== Cln5 (Bis(monoacylglycero)phosphate synthase CLN5) in Rattus norvegicus ==

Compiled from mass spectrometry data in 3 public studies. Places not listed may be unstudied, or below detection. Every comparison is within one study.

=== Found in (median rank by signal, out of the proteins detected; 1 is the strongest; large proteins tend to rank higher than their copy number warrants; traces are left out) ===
  urine: #1300 of 1900 (1 study)
  bone marrow mesenchymal stromal cells: #3000 of 7300 (1 study)
  NR8383 cells: #3200 of 6000 (1 study)